== Neutral lipids and sphingolipids in liver of C57BL/6N mice on a control diet (rows 1–202 of 808) ==

Livers were taken from male C57BL/6N mice that got a saline (PBS) injection at two weeks of age and were fed a standard control diet until about 35 weeks. This positive-ion lipidomics panel covers triacylglycerols, diacylglycerols, monoacylglycerols, cholesteryl esters and sphingolipids such as sphingomyelins and ceramides. Glycerophospholipids were measured in a separate negative-ion run.

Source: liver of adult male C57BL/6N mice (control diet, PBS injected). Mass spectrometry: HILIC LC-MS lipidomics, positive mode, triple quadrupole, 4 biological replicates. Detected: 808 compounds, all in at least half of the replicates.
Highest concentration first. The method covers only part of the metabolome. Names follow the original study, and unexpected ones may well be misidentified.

  TG 18:1_34:1
  TG 18:1_34:2
  TG 18:1_36:2
  TG 18:1_36:3
  TG 16:0_36:3
  TG 16:0_36:2
  TG 18:2_34:1
  TG 18:2_34:2
  CE 18:1
  CE 18:2
  TG 16:0_34:2
  TG 18:2_36:2
  TG 18:2_36:3
  TG 16:0_36:4
  CE 20:4
  TG 18:1_36:4
  TG 18:1_34:3
  TG 16:1_36:3
  TG 16:0_34:1
  TG 16:1_36:2
  TG 16:1_34:2
  TG 18:1_32:1
  TG 16:1_34:1
  DG 18:1_18:2
  CE 22:6
  DG 16:0_18:2
  TG 16:0_34:3
  TG 18:2_32:1
  TG 18:2_34:3
  DG 18:1_18:1
  TG 22:6_34:1
  TG 22:6_34:2
  TG 18:2_36:4
  DG 16:0_22:6
  DG 16:0_18:1
  TG 18:1_32:0
  CE 16:1
  TG 18:1_36:1
  TG 16:1_36:4
  TG 18:1_32:2
  TG 18:3_34:1
  TG 20:4_34:1
  TG 20:4_34:2
  TG 18:3_34:2
  CE 22:2  seen in 3 of 4
  TG 18:1_38:2
  CE 16:0
  TG 18:1_38:3
  TG 22:6_36:3
  TG 16:1_34:3
  TG 18:1_38:4
  DG 18:2_18:2
  TG 18:2_32:0
  DG 14:1_22:4
  CE 20:1
  TG 22:6_36:2
  DG 16:1_18:1
  TG 18:3_36:2
  TG 18:1_38:5
  CE 14:0
  DG 16:1_18:2
  DG 18:1_22:6
  TG 18:3_36:3
  TG 16:0_36:5
  TG 18:2_36:1
  MG 20:1
  TG 20:4_36:3
  TG 16:0_38:3
  TG 16:0_38:2
  DG 14:1_20:3
  TG 20:3_34:1
  TG 16:0_38:4
  TG 16:0_38:5
  CE 18:3
  TG 16:0_32:1
  TG 18:1_36:5
  TG 16:1_32:1
  TG 20:4_36:2
  TG 18:1_38:6
  SM 18:1;O2/24:1
  CE 22:0
  TG 18:2_32:2
  DG 16:0_20:4
  Cer 18:1;O2/22:2
  TG 18:0_36:2
  TG 18:0_36:3
  TG 16:0_36:1
  SM 18:1;O2/22:0
  TG 16:0_40:7
  CE 18:0  seen in 3 of 4
  DG 18:2_22:6
  DG 18:1_18:3
  TG 22:5_34:2
  TG 18:2_38:4
  TG 20:3_34:2
  CE 14:1
  TG 18:2_38:5
  CE 22:3  seen in 3 of 4
  CE 20:3  seen in 3 of 4
  TG 18:2_38:2
  TG 16:0_32:2
  TG 20:3_36:3
  DG 14:0_18:1
  TG 22:5_34:1
  TG 18:0_34:2
  TG 18:2_38:6
  TG 18:0_34:1
  TG 20:3_36:2
  TG 16:0_38:6
  DG 18:1_20:4
  TG 18:2_38:3
  TG 18:1_34:4
  TG 20:2_34:1
  TG 18:2_36:5
  TG 16:0_40:6
  TG 22:6_34:3
  TG 16:0_40:8
  SM 18:1;O2/16:0
  TG 18:1_40:7
  DG 18:2_20:4
  TG 22:6_32:1
  TG 22:6_36:4
  SM 18:1;O2/24:0
  DG 16:0_20:0
  TG 20:4_36:4
  TG 20:5_34:2
  TG 20:2_34:2
  TG 18:1_34:0
  DG 18:0_20:4
  DG 16:1_22:6
  CE 20:2  seen in 2 of 4
  TG 20:2_36:3
  TG 18:1_40:6
  DG 18:0_18:2
  TG 16:1_32:2
  DG 18:2_18:3
  TG 20:4_34:3
  TG 20:2_36:2
  CE 16:2  seen in 2 of 4
  TG 18:2_34:0
  TG 18:3_34:3
  Cer 18:1;O2/24:1
  CE 20:0  seen in 2 of 4
  TG 18:1_40:5
  Cer 18:1;O2/22:0
  TG 22:5_36:3
  TG 16:1_36:1
  TG 16:1_36:5
  TG 20:5_34:1
  Cer 18:1;O2/22:5
  TG 16:1_38:3
  TG 22:4_34:1
  TG 16:1_38:4
  TG 16:0_40:5
  TG 22:4_34:2
  TG 16:0_34:4
  TG 16:1_32:0
  TG 18:3_36:4
  DG 16:0_16:1
  TG 18:2_34:4
  CE 22:1  seen in 2 of 4
  TG 16:1_38:5
  DG 18:0_18:1
  DG 18:1_20:0
  TG 22:5_36:2
  TG 18:3_32:1
  TG 18:0_36:4
  DG 18:1_20:3
  Cer 18:1;O2/20:4
  TG 18:2_40:7
  TG 20:4_32:1
  TG 18:1_40:8
  DG 16:1_22:5
  TG 16:0_32:0
  TG 18:2_40:6
  TG 16:1_38:2
  DG 14:1_18:1  seen in 3 of 4
  TG 22:6_32:0
  TG 16:1_38:6
  DG 18:1_20:1
  TG 20:4_36:1
  MG 20:0
  DG 16:0_18:3
  DG 18:2_20:1
  DG 18:1_22:4
  TG 20:5_36:3
  DG 14:0_18:2
  Cer 18:1;O2/24:0
  DG 14:1_18:3
  TG 22:6_38:6
  DG 16:0_20:3
  TG 20:3_36:4
  HexCer 18:1;O2/22:2
  DG 14:0_14:1
  DG 18:2_20:0
  TG 16:0_38:7
  TG 20:5_36:2
  DG 18:1_22:5
  TG 18:1_38:7
  DG 18:2_20:3
  TG 22:4_36:2
  TG 16:0_42:7

Triacylglycerols carrying oleate (18:1) or palmitate (16:0), such as TG 18:1_34:1 and TG 18:1_34:2, make up the top of the list, as expected for hepatic lipid stores. Cholesteryl esters of oleate, linoleate and arachidonate (CE 18:1, 18:2, 20:4) are also prominent. Triacylglycerols are named by one identified fatty acyl chain plus the summed composition of the other two.